Title: Phosphoglycerate mutase family protein (At3g60415) in Arabidopsis thaliana

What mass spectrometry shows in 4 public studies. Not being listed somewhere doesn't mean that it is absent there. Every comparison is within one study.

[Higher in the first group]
• ciaf1-1 mutant vs wild type Col-0 [leaves of mature rosette of Arabidopsis thaliana]: 1.5× (n=2)
• pNHP1 line vs wild type [leaves of 28-day-old Arabidopsis thaliana plants]: 2.2× (n=3)
• pNHP2 line vs wild type [leaves of 28-day-old Arabidopsis thaliana plants]: 2.3× (n=3)
• snap33-1 mutant vs wild type [12-day-old Arabidopsis thaliana seedlings]: 20× (n=3)
• nitrogen starvation vs control with nitrogen, in atg7 knockout [Arabidopsis thaliana plants]: quantified only in atg7 N starvation (n=4)